Proteome of the Saccharomyces cerevisiae wine strain ADY5 grown anaerobically in chemostats at 30 °C [1-298 of 896]

The industrial wine yeast ADY5 was grown in anaerobic chemostat cultures held at a fixed specific growth rate of 0.03 per hour and the optimal temperature of 30 °C. Whole-cell protein extracts were quantified by data-independent SWATH mass spectrometry. Without oxygen, yeast relies entirely on alcoholic fermentation for energy.

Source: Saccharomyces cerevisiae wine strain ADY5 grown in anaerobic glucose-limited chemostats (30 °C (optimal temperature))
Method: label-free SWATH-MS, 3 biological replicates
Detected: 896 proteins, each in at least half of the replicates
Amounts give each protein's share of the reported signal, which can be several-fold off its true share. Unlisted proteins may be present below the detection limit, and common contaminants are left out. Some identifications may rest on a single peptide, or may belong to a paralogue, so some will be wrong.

ADH1, Alcohol dehydrogenase 1 | 5.6%
YNR071C, Uncharacterized isomerase YNR071C | 3.5%
PGK1, Phosphoglycerate kinase | 3.3%
FBA1, Fructose-bisphosphate aldolase | 3.2%
TPI1, Triosephosphate isomerase | 2.7%
ALD4, Potassium-activated aldehyde dehydrogenase, mitochondrial | 2.5%
PDC1, Pyruvate decarboxylase isozyme 1 | 2.5%
ATP2, ATP synthase subunit beta, mitochondrial | 2.3%
MET6, 5-methyltetrahydropteroyltriglutamate--homocysteine methyltransferase | 2.3%
HXK1, Hexokinase-1 | 2.2%
ENO1, Enolase 1 | 1.9%
ENO2, Enolase 2 | 1.8%
CDC19, Pyruvate kinase 1 | 1.7%
MET17, Homocysteine/cysteine synthase | 1.7%
GPM1, Phosphoglycerate mutase 1 | 1.5%
MAN2, Mannitol dehydrogenase 2 | 1.5%
ATP1, ATP synthase subunit alpha, mitochondrial | 1.5%
AHP1, Peroxiredoxin AHP1 | 1.3%
ILV5, Ketol-acid reductoisomerase, mitochondrial | 1.2%
POR1, Non-selective voltage-gated ion channel 1 | 1.2%
HSP60, Heat shock protein 60, mitochondrial | 1.1%
TDH3, Glyceraldehyde-3-phosphate dehydrogenase 3 | 0.88%
YPL225W, Protein PBDC1 homolog | 0.68%
ASC1, Small ribosomal subunit protein RACK1 | 0.65%
EFT1, Elongation factor 2 | 0.63%
SHM2, Serine hydroxymethyltransferase, cytosolic | 0.63%
ADE1, Phosphoribosylaminoimidazole-succinocarboxamide synthase | 0.61%
TEF1, Elongation factor 1-alpha | 0.59%
COF1, Cofilin | 0.58%
YNR034W-A, Uncharacterized protein YNR034W-A | 0.57%
GDH1, NADP-specific glutamate dehydrogenase 1 | 0.56%
PFY1, Profilin | 0.56%
FPR1, FK506-binding protein 1 | 0.55%
BMH1, Protein BMH1 | 0.5%
GLK1, Glucokinase-1 | 0.5%
SAH1, Adenosylhomocysteinase | 0.49%
RPS3, Small ribosomal subunit protein uS3 | 0.48%
TIF1, ATP-dependent RNA helicase eIF4A | 0.46%
CPR1, Peptidyl-prolyl cis-trans isomerase | 0.44%
PGM2, Phosphoglucomutase 2 | 0.43%
HSP104, Heat shock protein 104 | 0.42%
SCW4, Probable family 17 glucosidase SCW4 | 0.41%
TSA1, Peroxiredoxin TSA1 | 0.41%
CIT1, Citrate synthase, mitochondrial | 0.4%
TDH1, Glyceraldehyde-3-phosphate dehydrogenase 1 | 0.39%
HOM6, Homoserine dehydrogenase | 0.39%
RPS31, Ubiquitin-ribosomal protein eS31 fusion protein | 0.38%
ACO1, Aconitate hydratase, mitochondrial | 0.38%
PGI1, Glucose-6-phosphate isomerase | 0.38%
SSC1, Import motor subunit, mitochondrial | 0.37%
IPP1, Inorganic pyrophosphatase | 0.36%
RPS7A, Small ribosomal subunit protein eS7A | 0.36%
ADE17, Bifunctional purine biosynthesis protein ADE17 | 0.35%
FAS1, Fatty acid synthase subunit beta | 0.34%
ADH5, Alcohol dehydrogenase 5 | 0.34%
YHB1, Flavohemoprotein | 0.34%
RPS5, Small ribosomal subunit protein uS7 | 0.32%
SSA1, Heat shock protein SSA1 | 0.32%
RNR4, Ribonucleoside-diphosphate reductase small chain 2 | 0.31%
OYE2, NADPH dehydrogenase 2 | 0.3%
RNR2, Ribonucleoside-diphosphate reductase small chain 1 | 0.29%
RPS12, Small ribosomal subunit protein eS12 | 0.29%
FPR2, Peptidyl-prolyl cis-trans isomerase FPR2 | 0.28%
THR4, Threonine synthase | 0.28%
PSA1, Mannose-1-phosphate guanyltransferase | 0.28%
TKL1, Transketolase 1 | 0.27%
PST2, Protoplast secreted protein 2 | 0.26%
FRD1, Fumarate reductase 1 | 0.26%
PNC1, Nicotinamidase | 0.26%
ERG6, Sterol 24-C-methyltransferase ERG6 | 0.25%
BGL2, Glucan 1,3-beta-glucosidase | 0.25%
RPP0, Large ribosomal subunit protein uL10 | 0.24%
ALD6, Magnesium-activated aldehyde dehydrogenase, cytosolic | 0.24%
YLR179C, Uncharacterized protein YLR179C | 0.24%
ADH3, Alcohol dehydrogenase 3, mitochondrial | 0.23%
WTM1, Transcriptional modulator WTM1 | 0.23%
RPL12B, Large ribosomal subunit protein uL11B | 0.23%
ADE3, C-1-tetrahydrofolate synthase, cytoplasmic | 0.22%
PYC1, Pyruvate carboxylase 1 | 0.22%
GND1, 6-phosphogluconate dehydrogenase, decarboxylating 1 | 0.22%
HPT1, Hypoxanthine-guanine phosphoribosyltransferase | 0.22%
PIL1, Sphingolipid long chain base-responsive protein PIL1 | 0.21%
MDH1, Malate dehydrogenase, mitochondrial | 0.21%
PEP4, Saccharopepsin | 0.2%
RPS8B, Small ribosomal subunit protein eS8B | 0.2%
CYS3, Cystathionine gamma-lyase | 0.2%
URA2, Multifunctional protein URA2 | 0.2%
ERG10, Acetyl-CoA acetyltransferase | 0.19%
GUK1, Guanylate kinase | 0.19%
TDH2, Glyceraldehyde-3-phosphate dehydrogenase 2 | 0.19%
QCR2, Cytochrome b-c1 complex subunit 2, mitochondrial | 0.18%
ACC1, Acetyl-CoA carboxylase | 0.18%
RPL5, Large ribosomal subunit protein uL18 | 0.17%
RPS6B, Small ribosomal subunit protein eS6B | 0.17%
RPS22B, Small ribosomal subunit protein uS8B | 0.17%
YKT6, Synaptobrevin homolog YKT6 | 0.17%
IDH2, Isocitrate dehydrogenase [NAD] subunit 2, mitochondrial | 0.17%
LPD1, Dihydrolipoyl dehydrogenase, mitochondrial | 0.17%
SDH1, Succinate dehydrogenase [ubiquinone] flavoprotein subunit, mitochondrial | 0.17%
ADE13, Adenylosuccinate lyase | 0.17%
BMH2, Protein BMH2 | 0.17%
PAA1, Polyamine N-acetyltransferase 1 | 0.17%
ARF1, ADP-ribosylation factor 1 | 0.16%
GPP1, Glycerol-1-phosphate phosphohydrolase 1 | 0.16%
ADE57, Bifunctional purine biosynthetic protein ADE5,7 | 0.16%
RPL3, Large ribosomal subunit protein uL3 | 0.16%
TAL1, Transaldolase | 0.16%
DOG2, 2-deoxyglucose-6-phosphate phosphatase 2 | 0.16%
GPH1, Glycogen phosphorylase | 0.16%
TMA19, Translationally-controlled tumor protein homolog | 0.15%
YEF3, Elongation factor 3A | 0.15%
RPS17B, Small ribosomal subunit protein eS17B | 0.15%
SUC4, Invertase 4 | 0.15%
RPL14B, Large ribosomal subunit protein eL14B | 0.15%
UGP1, UTP--glucose-1-phosphate uridylyltransferase | 0.15%
PAB1, Polyadenylate-binding protein, cytoplasmic and nuclear | 0.15%
SAM2, S-adenosylmethionine synthase 2 | 0.15%
EXG1, Glucan 1,3-beta-glucosidase I/II | 0.15%
YPT1, GTP-binding protein YPT1 | 0.15%
ADO1, Adenosine kinase | 0.15%
DPS1, Aspartate--tRNA ligase, cytoplasmic | 0.14%
FAS2, Fatty acid synthase subunit alpha | 0.14%
LYS9, Saccharopine dehydrogenase [NADP(+), L-glutamate-forming] | 0.14%
COR1, Cytochrome b-c1 complex subunit 1, mitochondrial | 0.14%
PMA1, Plasma membrane ATPase 1 | 0.14%
RPL17A, Large ribosomal subunit protein uL22A | 0.14%
HSC82, ATP-dependent molecular chaperone HSC82 | 0.14%
LEU4, 2-isopropylmalate synthase | 0.14%
ILV3, Dihydroxy-acid dehydratase, mitochondrial | 0.14%
ZWF1, Glucose-6-phosphate 1-dehydrogenase | 0.14%
ACT1, Actin | 0.14%
PFK1, ATP-dependent 6-phosphofructokinase subunit alpha | 0.13%
PRX1, Peroxiredoxin PRX1, mitochondrial | 0.13%
RPS4B, Small ribosomal subunit protein eS4B | 0.13%
HIS4, Histidine biosynthesis trifunctional protein | 0.13%
ARG1, Argininosuccinate synthase | 0.13%
MIR1, Mitochondrial phosphate carrier protein | 0.13%
LYS12, Homoisocitrate dehydrogenase, mitochondrial | 0.13%
SEC14, SEC14 cytosolic factor | 0.13%
SSE1, Heat shock protein homolog SSE1 | 0.13%
CYS4, Cystathionine beta-synthase | 0.13%
CPR3, Peptidyl-prolyl cis-trans isomerase C, mitochondrial | 0.13%
ARO8, Aromatic/aminoadipate aminotransferase 1 | 0.13%
LEU2, 3-isopropylmalate dehydrogenase | 0.13%
GDB1, Glycogen debranching enzyme | 0.13%
PDB1, Pyruvate dehydrogenase E1 component subunit beta, mitochondrial | 0.12%
KAR2, Endoplasmic reticulum chaperone BiP | 0.12%
RPL30, Large ribosomal subunit protein eL30 | 0.12%
RPL2B, Large ribosomal subunit protein uL2B | 0.12%
CAR2, Ornithine aminotransferase | 0.12%
SSA2, Heat shock protein SSA2 | 0.12%
RPL13B, Large ribosomal subunit protein eL13B | 0.12%
ERG1, Squalene epoxidase ERG1 | 0.12%
VMA2, V-type proton ATPase subunit B | 0.12%
GUS1, Glutamate--tRNA ligase, cytoplasmic | 0.12%
RPS24B, Small ribosomal subunit protein eS24B | 0.12%
SSZ1, Ribosome-associated complex subunit SSZ1 | 0.11%
GRS1, Glycine--tRNA ligase 1, mitochondrial | 0.11%
RPS18B, Small ribosomal subunit protein uS13B | 0.11%
CDC48, Cell division control protein 48 | 0.11%
RPL16B, Large ribosomal subunit protein uL13B | 0.11%
YNL134C, Uncharacterized protein YNL134C | 0.11%
RPL25, Large ribosomal subunit protein uL23 | 0.11%
GCV3, Glycine cleavage system H protein, mitochondrial | 0.11%
EMI2, Putative glucokinase-2 | 0.11%
TRR1, Thioredoxin reductase 1 | 0.11%
OLA1, Obg-like ATPase 1 | 0.11%
ALD5, Aldehyde dehydrogenase 5, mitochondrial | 0.11%
YDL124W, NADPH-dependent alpha-keto amide reductase | 0.11%
TPS1, Alpha,alpha-trehalose-phosphate synthase [UDP-forming] 56 kDa subunit | 0.11%
ALD3, Aldehyde dehydrogenase [NAD(P)+] 2 | 0.11%
RPS16B, Small ribosomal subunit protein uS9B | 0.11%
LAT1, Dihydrolipoyllysine-residue acetyltransferase component of pyruvate dehydrogenase complex, mitochondrial | 0.11%
YCP4, Flavoprotein-like protein YCP4 | 0.11%
ADK1, Adenylate kinase | 0.1%
SOL3, 6-phosphogluconolactonase 3 | 0.1%
VPS21, Vacuolar protein sorting-associated protein 21 | 0.1%
SAR1, Small COPII coat GTPase SAR1 | 0.1%
LIA1, Deoxyhypusine hydroxylase | 0.1%
PFK2, ATP-dependent 6-phosphofructokinase subunit beta | 0.1%
ADH6, NADP-dependent alcohol dehydrogenase 6 | 0.1%
ARG4, Argininosuccinate lyase | 0.1%
PET9, ADP,ATP carrier protein 2 | 0.1%
ARA1, D-arabinose dehydrogenase [NAD(P)+] heavy chain | 0.099%
KGD1, 2-oxoglutarate dehydrogenase, mitochondrial | 0.099%
RPL10, Large ribosomal subunit protein uL16 | 0.099%
SSB2, Ribosome-associated molecular chaperone SSB2 | 0.098%
DLD3, D-2-hydroxyglutarate--pyruvate transhydrogenase DLD3 | 0.098%
HOM2, Aspartate-semialdehyde dehydrogenase | 0.095%
NPT1, Nicotinate phosphoribosyltransferase | 0.095%
RIP1, Cytochrome b-c1 complex subunit Rieske, mitochondrial | 0.095%
ADE6, Phosphoribosylformylglycinamidine synthase | 0.093%
TRX2, Thioredoxin-2 | 0.093%
RPL20B, Large ribosomal subunit protein eL20B | 0.093%
YNK1, Nucleoside diphosphate kinase | 0.092%
ADE12, Adenylosuccinate synthetase | 0.092%
YPT7, Ypt/Rab-type GTPase YPT7 | 0.092%
RPL27A, Large ribosomal subunit protein eL27A | 0.091%
ERG11, Lanosterol 14-alpha demethylase CYP51 | 0.091%
PDI1, Protein disulfide-isomerase | 0.09%
ILV6, Acetolactate synthase small subunit, mitochondrial | 0.089%
HMF1, Protein HMF1 | 0.089%
IDH1, Isocitrate dehydrogenase [NAD] subunit 1, mitochondrial | 0.089%
RPL7A, Large ribosomal subunit protein uL30A | 0.088%
GUT2, Glycerol-3-phosphate dehydrogenase, mitochondrial | 0.087%
LSP1, Sphingolipid long chain base-responsive protein LSP1 | 0.086%
HSP78, Heat shock protein 78, mitochondrial | 0.086%
VMA1, V-type proton ATPase catalytic subunit A | 0.086%
RPS7B, Small ribosomal subunit protein eS7B | 0.086%
RAS2, Ras-like protein 2 | 0.083%
RPS14B, Small ribosomal subunit protein uS11B | 0.083%
ALA1, Alanine--tRNA ligase, mitochondrial | 0.082%
SEC53, Phosphomannomutase | 0.082%
TKL2, Transketolase 2 | 0.082%
TEF4, Elongation factor 1-gamma 2 | 0.081%
RPS20, Small ribosomal subunit protein uS10 | 0.081%
VAS1, Valine--tRNA ligase, mitochondrial | 0.081%
RPL18B, Large ribosomal subunit protein eL18B | 0.081%
URA5, Orotate phosphoribosyltransferase 1 | 0.081%
PYP1, Polyol phosphate phosphatase PYP1 | 0.08%
GLO1, Glyoxalase I | 0.079%
TUF1, Elongation factor Tu, mitochondrial | 0.079%
RPL9A, Large ribosomal subunit protein uL6A | 0.079%
SFA1, S-(hydroxymethyl)glutathione dehydrogenase | 0.078%
EFB1, Elongation factor 1-beta | 0.078%
APE1, Vacuolar aminopeptidase 1 | 0.077%
DAK1, Dihydroxyacetone kinase 1 | 0.077%
LSC1, Succinate--CoA ligase [ADP-forming] subunit alpha, mitochondrial | 0.076%
ATP7, ATP synthase subunit d, mitochondrial | 0.076%
ERG20, Farnesyl pyrophosphate synthase | 0.076%
RPL31B, Large ribosomal subunit protein eL31B | 0.075%
NCP1, NADPH--cytochrome P450 reductase | 0.075%
YDR341C, Arginine--tRNA ligase, cytoplasmic | 0.074%
LAP2, Leucine aminopeptidase 2 | 0.074%
DUG1, Cys-Gly metallodipeptidase DUG1 | 0.073%
RPL21A, Large ribosomal subunit protein eL21A | 0.073%
HXT6, High-affinity hexose transporter HXT6 | 0.073%
IDP1, Isocitrate dehydrogenase [NADP], mitochondrial | 0.073%
ARF2, ADP-ribosylation factor 2 | 0.073%
RPL11B, Large ribosomal subunit protein uL5B | 0.072%
IMD3, Inosine-5'-monophosphate dehydrogenase 3 | 0.072%
SER1, Phosphoserine aminotransferase | 0.071%
NOP58, Nucleolar protein 58 | 0.071%
ARG5,6, Protein ARG5,6, mitochondrial | 0.067%
ACO2, Homocitrate dehydratase, mitochondrial | 0.066%
RPS13, Small ribosomal subunit protein uS15 | 0.066%
HXK2, Hexokinase-2 | 0.066%
PDC5, Pyruvate decarboxylase isozyme 2 | 0.066%
HRI1, Protein HRI1 | 0.065%
PMI40, Mannose-6-phosphate isomerase | 0.065%
ADE4, Amidophosphoribosyltransferase | 0.064%
GUA1, GMP synthase [glutamine-hydrolyzing] | 0.063%
SEC4, Ras-related protein SEC4 | 0.063%
NPC2, Phosphatidylglycerol/phosphatidylinositol transfer protein | 0.063%
TRP5, Tryptophan synthase | 0.063%
SPE3, Spermidine synthase SPE3 | 0.063%
NOP56, Nucleolar protein 56 | 0.062%
HSP31, Glutathione-independent glyoxalase HSP31 | 0.062%
COX6, Cytochrome c oxidase subunit 6, mitochondrial | 0.062%
DLD1, D-lactate dehydrogenase [cytochrome] 1, mitochondrial | 0.062%
HSP82, ATP-dependent molecular chaperone HSP82 | 0.061%
THS1, Threonine--tRNA ligase, cytoplasmic | 0.06%
PDA1, Pyruvate dehydrogenase E1 component subunit alpha, mitochondrial | 0.06%
FRS1, Phenylalanine--tRNA ligase beta subunit | 0.06%
SCP160, Protein SCP160 | 0.06%
SER3, D-3-phosphoglycerate dehydrogenase 1 | 0.059%
ATP5, ATP synthase subunit 5, mitochondrial | 0.057%
ILV2, Acetolactate synthase catalytic subunit, mitochondrial | 0.057%
ADE2, Phosphoribosylaminoimidazole carboxylase | 0.057%
NAS6, Probable 26S proteasome regulatory subunit p28 | 0.057%
CPA2, Carbamoyl phosphate synthase arginine-specific large chain | 0.057%
SOD1, Superoxide dismutase [Cu-Zn] | 0.055%
SES1, Serine--tRNA ligase, cytoplasmic | 0.055%
DCS1, m7GpppX diphosphatase | 0.055%
DPM1, Dolichol-phosphate mannosyltransferase | 0.055%
SCW10, Probable family 17 glucosidase SCW10 | 0.054%
RIB4, 6,7-dimethyl-8-ribityllumazine synthase | 0.054%
CDC60, Leucine--tRNA ligase, cytoplasmic | 0.054%
VMA5, V-type proton ATPase subunit C | 0.054%
RPS21B, Small ribosomal subunit protein eS21B | 0.053%
ARG3, Ornithine carbamoyltransferase | 0.052%
ATP3, ATP synthase subunit gamma, mitochondrial | 0.052%
GFA1, Glutamine--fructose-6-phosphate aminotransferase [isomerizing] | 0.052%
RDL1, Thiosulfate:glutathione sulfurtransferase | 0.052%
TUB2, Tubulin beta chain | 0.051%
HSP10, 10 kDa heat shock protein, mitochondrial | 0.051%
HEM13, Oxygen-dependent coproporphyrinogen-III oxidase | 0.051%
BAT1, Branched-chain-amino-acid aminotransferase, mitochondrial | 0.05%
TUB1, Tubulin alpha-1 chain | 0.049%
YPT32, GTP-binding protein YPT32/YPT11 | 0.049%
RPS11B, Small ribosomal subunit protein uS17B | 0.048%
UTR4, Enolase-phosphatase E1 | 0.048%
YPT52, GTP-binding protein YPT52 | 0.048%
URA6, Uridylate kinase | 0.048%
DCS2, Inactive diphosphatase DCS2 | 0.048%
SAC6, Fimbrin | 0.047%
MAE1, NAD-dependent malic enzyme, mitochondrial | 0.046%
AIM29, Altered inheritance rate of mitochondria protein 29 | 0.046%

Fermentation enzymes dominate the top of the list: alcohol dehydrogenase ADH1, pyruvate decarboxylase PDC1 and the glycolytic enzymes PGK1, FBA1, TPI1 and enolases, consistent with anaerobic glucose metabolism. The uncharacterized isomerase YNR071C and mannitol dehydrogenase MAN2 rank unusually high, which appears specific to this strain's background.